**BP0906, Peptidase in Bordetella pertussis**

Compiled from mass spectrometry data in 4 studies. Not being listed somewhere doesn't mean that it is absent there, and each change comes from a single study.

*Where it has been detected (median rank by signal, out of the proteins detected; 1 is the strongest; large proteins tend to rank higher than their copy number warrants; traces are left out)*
  cultured cells: no. 200 of 1500 (4 studies, 110 to 410)

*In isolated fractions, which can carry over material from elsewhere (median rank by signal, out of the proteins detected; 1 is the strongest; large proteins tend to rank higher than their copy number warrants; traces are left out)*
  cultured cells, culture medium: no. 48 of 710 (1 study)

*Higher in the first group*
  iron-depleted vs iron-replete medium, hfq mutant, in Bordetella pertussis Tohama I cultured in Steiner-Scholte medium: 1.6× (n=4)

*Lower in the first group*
  hfq deletion vs wild type, both in iron-replete medium, in Bordetella pertussis Tohama I cultured in Steiner-Scholte medium: 2.3× (n=4)